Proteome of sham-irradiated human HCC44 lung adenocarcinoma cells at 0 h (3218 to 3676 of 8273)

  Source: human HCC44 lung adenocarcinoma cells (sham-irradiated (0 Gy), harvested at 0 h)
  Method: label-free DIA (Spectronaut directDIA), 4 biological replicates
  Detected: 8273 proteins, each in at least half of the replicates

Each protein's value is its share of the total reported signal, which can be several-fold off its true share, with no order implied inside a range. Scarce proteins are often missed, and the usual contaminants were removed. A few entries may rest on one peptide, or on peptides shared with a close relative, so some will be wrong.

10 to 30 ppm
  ABHD14B [Q96IU4]
  ABI2 [Q9NYB9]
  ACACA [Q13085]
  ACAD11 [Q709F0]
  ACBD3 [Q9H3P7]
  ACP1 [P24666]
  ADAM15 [Q13444]
  ADAM8 [P78325]
  AFAP1L2 [Q8N4X5]
  AGPAT3 [Q9NRZ7]
  AHNAK2 [Q8IVF2]
  AKAP12 [Q02952]
  AKR7A2 [O43488]
  AKT1S1 [Q96B36]
  ALG12 [Q9BV10]
  AMMECR1 [Q9Y4X0]
  AMPD2 [Q01433]
  ANAPC7 [Q9UJX3]
  ANTXR2 [P58335]
  AP3M2 [P53677]
  AP3S1 [Q92572]
  ARFGAP3 [Q9NP61]
  ARHGEF7 [Q14155]
  AUH [Q13825]
  AURKA [O14965]
  AURKB [Q96GD4]
  B9D1 [Q9UPM9]
  BAD [Q92934]
  BAZ1A [Q9NRL2]
  BCL2L12 [Q9HB09]
  BDH2 [Q9BUT1]
  BICD2 [Q8TD16]
  BTN2A1 [Q7KYR7]
  C1GALT1C1 [Q96EU7]
  C1orf122 [Q6ZSJ8]
  C2orf49 [Q9BVC5]
  C9orf78 [Q9NZ63]
  CARM1 [Q86X55]
  CBX3 [Q13185]
  CBX4 [O00257]
  CBX5 [P45973]
  CBX8 [Q9HC52]
  CC2D1A [Q6P1N0]
  CCNB2 [O95067]
  CCNYL1 [Q8N7R7]
  CD70 [P32970]
  CD9 [P21926]
  CDC16 [Q13042]
  CDC23 [Q9UJX2]
  CDK5RAP1 [Q96SZ6]
  CGAS [Q8N884]
  CHAMP1 [Q96JM3]
  CHD3 [A0A8V8TR54]
  CHMP3 [Q9Y3E7]
  CHSY1 [Q86X52]
  CIP2A [Q8TCG1]
  CIT [O14578]
  CKM [P06732]
  CLASP1 [A0A8V8TRF6]
  CLASP2 [A0A804HJG7]
  CLMN [Q96JQ2]
  CNPY4 [Q8N129]
  CNTNAP1 [P78357]
  COA1 [Q9GZY4]
  COG5 [Q9UP83]
  COL15A1 [P39059]
  COL2A1 [P02458]
  COQ5 [Q5HYK3]
  COQ6 [Q9Y2Z9]
  COX15 [Q7KZN9]
  CRAT [P43155]
  CRIM1 [Q9NZV1]
  CRIP2 [P52943]
  CRYBG1 [Q9Y4K1]
  CSK [P41240]
  CUTC [Q9NTM9]
  CYB561A3 [Q8NBI2]
  CYBRD1 [Q53TN4]
  DBI [P07108]
  DBNL [Q9UJU6]
  DCTN4 [Q9UJW0]
  DCTPP1 [Q9H773]
  DDX52 [Q9Y2R4]
  DHTKD1 [Q96HY7]
  DIAPH2 [O60879]
  DIPK2A [Q8NDZ4]
  DKC1 [O60832]
  DMAC2 [Q9NW81]
  DMD [P11532]
  DNAJA4 [Q8WW22]
  DOCK7 [Q96N67]
  DST [A0A7P0T890]
  DTD1 [Q8TEA8]
  DTNA [Q9Y4J8]
  DUS2 [Q9NX74]
  DUS3L [Q96G46]
  DUT [P33316]
  EDC3 [Q96F86]
  EEFSEC [P57772]
  EFR3B [Q9Y2G0]
  EHBP1L1 [Q8N3D4]
  EHHADH [Q08426]
  EIF1AX [P47813]
  EIF2B4 [Q9UI10]
  EIPR1 [Q53HC9]
  EMC3 [Q9P0I2]
  ENDOD1 [O94919]
  ENTPD6 [O75354]
  EPHB4 [P54760]
  EPN1 [Q9Y6I3]
  ERCC3 [P19447]
  ETV6 [P41212]
  EXOSC1 [Q9Y3B2]
  EXTL2 [Q9UBQ6]
  EYA3 [Q99504]
  FADS1 [O60427]
  FAM32A [Q9Y421]
  FANCI [Q9NVI1]
  FASTKD1 [Q53R41]
  FBLL1 [A6NHQ2]
  FERMT1 [Q9BQL6]
  FKBP15 [Q5T1M5]
  FKBP5 [Q13451]
  FLYWCH2 [Q96CP2]
  FMNL1 [O95466]
  FRYL [A0A2C9F2R7]
  FUCA1 [P04066]
  GABARAPL2 [P60520]
  GALNT12 [Q8IXK2]
  GALNT6 [Q8NCL4]
  GATAD2B [Q8WXI9]
  GBP1 [P32455]
  GDE1 [Q9NZC3]
  GFAP [K7EPI4]
  GHDC [Q8N2G8]
  GJC1 [P36383]
  GLCE [O94923]
  GLOD4 [Q9HC38]
  GNPDA1 [P46926]
  GOT1 [P17174]
  GPR89A/GPR89B [B7ZAQ6]
  GRAMD1A [Q96CP6]
  GRPEL2 [Q8TAA5]
  GSTM2 [P28161]
  GTF2H4 [Q92759]
  H1-10 [Q92522]
  HACD2 [Q6Y1H2]
  HECTD1 [Q9ULT8]
  HEG1 [Q9ULI3]
  HIGD2A [Q9BW72]
  HIP1 [O00291]
  HMGN4 [O00479]
  HSBP1 [O75506]
  HTRA2 [O43464]
  HTT [P42858]
  HUWE1 [Q7Z6Z7]
  IBA57 [Q5T440]
  IGFBP2 [P18065]
  IK [Q13123]
  IL6ST [P40189]
  ILVBL [A1L0T0]
  IMP4 [Q96G21]
  IMPA1 [P29218]
  INA [Q16352]
  INTS6 [Q9UL03]
  INTS7 [Q9NVH2]
  IPO9 [Q96P70]
  ITM2B [Q9Y287]
  ITPR1 [Q14643]
  ITPRID2 [P28290]
  IWS1 [Q96ST2]
  JAK1 [P23458]
  KAT8 [Q9H7Z6]
  KATNA1 [O75449]
  KIF5A [J3KNA1]
  KIRREL1 [Q96J84]
  KPNA6 [O60684]
  KTI12 [Q96EK9]
  LAMC2 [Q13753]
  LAMTOR2 [Q9Y2Q5]
  LARP7 [Q4G0J3]
  LMBR1 [Q8WVP7]
  LONP2 [Q86WA8]
  LRP10 [Q7Z4F1]
  LSM4 [Q9Y4Z0]
  LTV1 [Q96GA3]
  LYPLA2 [O95372]
  LYPLAL1 [Q5VWZ2]
  LYRM1 [O43325]
  LYRM4 [Q9HD34]
  MACO1 [Q8N5G2]
  MAGED2 [Q9UNF1]
  MALSU1 [Q96EH3]
  MAN2A2 [P49641]
  MAP4K5 [Q9Y4K4]
  MAPK3 [P27361]
  MARK3 [P27448]
  MBD2 [Q9UBB5]
  MBP [P02686]
  ME3 [Q16798]
  MED10 [Q9BTT4]
  MEF2D [Q14814]
  MFSD10 [Q14728]
  MFSD5 [Q6N075]
  MGAT4B [Q9UQ53]
  MIDEAS [A0A1C7CYX1]
  MLLT1 [Q03111]
  MMP24OS [A0A0U1RRL7]
  MRM2 [Q9UI43]
  MRPL10 [Q7Z7H8]
  MRPL55 [Q7Z7F7]
  MRPS11 [P82912]
  MSI2 [Q96DH6]
  MSRB3 [Q8IXL7]
  MT-CO3 [P00414]
  MTBP [Q96DY7]
  MTOR [P42345]
  MUL1 [Q969V5]
  NAA30 [Q147X3]
  NAE1 [Q13564]
  NCALD [P61601]
  NCAPG [Q9BPX3]
  NCBP3 [Q53F19]
  NCKAP5L [Q9HCH0]
  NECAP2 [Q9NVZ3]
  NEDD1 [Q8NHV4]
  NELFCD [Q8IXH7]
  NEMF [O60524]
  NF2 [P35240]
  NFKB2 [Q00653]
  NFXL1 [Q6ZNB6]
  NHP2 [Q9NX24]
  NIFK [Q9BYG3]
  NIT2 [Q9NQR4]
  NME3 [Q13232]
  NOL7 [Q9UMY1]
  NPR3 [P17342]
  NRCAM [Q92823]
  NRM [Q8IXM6]
  NUBP1 [P53384]
  NUCKS1 [Q9H1E3]
  NUF2 [Q9BZD4]
  NUP35 [Q8NFH5]
  NUP43 [Q8NFH3]
  NUSAP1 [Q9BXS6]
  NXF1 [Q9UBU9]
  OTULIN [Q96BN8]
  PACS1 [Q6VY07]
  PAFAH1B1 [P43034]
  PAK1 [Q13153]
  PBRM1 [Q86U86]
  PCCA [P05165]
  PCID2 [Q5JVF3]
  PCYOX1L [Q8NBM8]
  PCYT1A [P49585]
  PDCD11 [Q14690]
  PDK3 [Q15120]
  PFDN5 [Q99471]
  PFKFB3 [Q16875]
  PHC2 [Q8IXK0]
  PI4KA [P42356]
  PIGK [Q92643]
  PIGW [Q7Z7B1]
  PIH1D1 [Q9NWS0]
  PIK3C3 [Q8NEB9]
  PIP5K1A [Q99755]
  PITX1 [P78337]
  PLA2G15 [Q8NCC3]
  PLAA [Q9Y263]
  PLAU [P00749]
  PLEKHA5 [Q9HAU0]
  PLPBP [O94903]
  PLSCR1 [O15162]
  PNPO [Q9NVS9]
  POLD1 [P28340]
  POLD2 [P49005]
  POLG [P54098]
  POLR2B [P30876]
  POLR2C [P19387]
  POLR2F [P61218]
  PPIL1 [Q9Y3C6]
  PPIP5K2 [A0A8V8TMN4]
  PPL [O60437]
  PPP1R14B [Q96C90]
  PPP1R8 [Q12972]
  PRELID1 [Q9Y255]
  PRIM1 [P49642]
  PRKAA1 [Q13131]
  PRPSAP2 [O60256]
  PRR11 [Q96HE9]
  PSMB8 [P28062]
  PSMD10 [O75832]
  PSMD7 [P51665]
  PTPMT1 [Q8WUK0]
  PTPN23 [Q9H3S7]
  PTPRK [Q15262]
  PTRH1 [Q86Y79]
  PURA [Q00577]
  PUS7 [Q96PZ0]
  PUS7L [Q9H0K6]
  PWP1 [Q13610]
  QSER1 [A0A3B3IRW6]
  RAB22A [Q9UL26]
  RAB2B [Q8WUD1]
  RAB43 [Q86YS6]
  RAB5IF [Q9BUV8]
  RAP1GDS1 [P52306]
  RB1CC1 [Q8TDY2]
  RBFA [Q8N0V3]
  RBFOX2 [O43251]
  RBMS2 [Q15434]
  RBMX2 [Q9Y388]
  RCOR1 [Q9UKL0]
  RELA [Q04206]
  RELL1 [Q8IUW5]
  RGS20 [O76081]
  RHOB [P62745]
  RHOBTB3 [O94955]
  RIOX2 [Q8IUF8]
  RMC1 [Q96DM3]
  RMDN2 [Q96LZ7]
  RND3 [P61587]
  RNF149 [Q8NC42]
  RNF5 [Q99942]
  ROCK1 [Q13464]
  RPE [Q96AT9]
  RPF2 [Q9H7B2]
  RPRD2 [Q5VT52]
  RRM1 [P23921]
  RRP12 [Q5JTH9]
  RUNDC1 [Q96C34]
  RWDD4 [Q6NW29]
  S100A6 [P06703]
  SCAMP2 [O15127]
  SCARB2 [Q14108]
  SCPEP1 [Q9HB40]
  SCRN1 [Q12765]
  SCYL1 [Q96KG9]
  SEC23IP [Q9Y6Y8]
  SEMA4B [Q9NPR2]
  SENP2 [Q9HC62]
  SEPTIN10 [Q9P0V9]
  SERPINB6 [P35237]
  SFXN2 [Q96NB2]
  SH3BGRL [O75368]
  SHC1 [P29353]
  SLC1A4 [P43007]
  SLC25A16 [P16260]
  SLC25A17 [O43808]
  SLC25A36 [Q96CQ1]
  SLC33A1 [O00400]
  SLC35A2 [P78381]
  SLC35B1 [P78383]
  SLC35E1 [Q96K37]
  SLC37A4 [O43826]
  SLC39A3 [Q9BRY0]
  SNX1 [Q13596]
  SNX17 [Q15036]
  SNX8 [Q9Y5X2]
  SON [P18583]
  SP1 [P08047]
  SPC24 [Q8NBT2]
  SPOUT1 [Q5T280]
  SPR [P35270]
  SRC [P12931]
  ST3GAL2 [Q16842]
  ST3GAL4 [Q11206]
  ST6GALNAC4 [Q9H4F1]
  STAMBPL1 [Q96FJ0]
  STAT1 [P42224]
  STEEP1 [Q9H5V9]
  STRBP [Q96SI9]
  SUDS3 [Q9H7L9]
  SVIP [Q8NHG7]
  SYNM [O15061]
  TACC1 [O75410]
  TANC1 [Q9C0D5]
  TBC1D10A [Q9BXI6]
  TBC1D5 [Q92609]
  TEAD1 [P28347]
  TGFB2 [P61812]
  TGIF1 [Q15583]
  THOP1 [P52888]
  TIMM22 [Q9Y584]
  TMEM104 [Q8NE00]
  TMEM181 [Q9P2C4]
  TMEM186 [Q96B77]
  TMEM208 [Q9BTX3]
  TMEM230 [Q96A57]
  TMEM256 [Q8N2U0]
  TMEM38B [Q9NVV0]
  TMEM41A [Q96HV5]
  TMEM87A [Q8NBN3]
  TMOD3 [Q9NYL9]
  TMTC3 [Q6ZXV5]
  TMUB2 [Q71RG4]
  TNFRSF10A [O00220]
  TOM1L1 [O75674]
  TOP2B [Q02880]
  TOR3A [Q9H497]
  TOR4A [Q9NXH8]
  TP53RK [Q96S44]
  TPRG1L [Q5T0D9]
  TPST1 [O60507]
  TPX2 [Q9ULW0]
  TRAM2 [Q15035]
  TRAPPC1 [Q9Y5R8]
  TRIM14 [Q14142]
  TRIOBP [Q9H2D6]
  TRIP10 [Q15642]
  TRIP4 [Q15650]
  TRMT5 [Q32P41]
  TRMU [O75648]
  TRRAP [F2Z2U4]
  TSPAN31 [Q12999]
  TSPAN4 [O14817]
  TSSK4 [Q6SA08]
  TTC17 [A0A994J3X0]
  TTC4 [O95801]
  TXLNG [Q9NUQ3]
  TXNDC9 [O14530]
  UBA52 [M0R2S1]
  UBE2T [Q9NPD8]
  UBFD1 [O14562]
  UBL4A [P11441]
  ULBP2 [Q9BZM5]
  UNC45A [Q9H3U1]
  UQCC5 [Q8WVI0]
  UROD [P06132]
  USP9X [Q93008]
  UTP14A [Q9BVJ6]
  UTP18 [Q9Y5J1]
  UTP6 [Q9NYH9]
  VMP1 [Q96GC9]
  VPS16 [Q9H269]
  VPS18 [Q9P253]
  VPS36 [Q86VN1]
  VPS4A [Q9UN37]
  VRK2 [Q86Y07]
  VTI1A [Q96AJ9]
  WAC [Q9BTA9]
  WASH2P [Q6VEQ5]
  WASHC2A [Q641Q2]
  WDR33 [Q9C0J8]
  WDR75 [Q8IWA0]
  WRAP73 [Q9P2S5]
  YAP1 [P46937]
  YBX1 [P67809]
  YIPF6 [Q96EC8]
  ZC3H11A [O75152]
  ZC3H18 [Q86VM9]
  ZFP91 [Q96JP5]
  ZFYVE21 [Q9BQ24]
  ZGPAT [Q8N5A5]
  ZMAT2 [Q96NC0]
  ZNF598 [Q86UK7]
  ZNF638 [Q14966]
  ZNRD2 [O60232]
  ZRANB2 [O95218]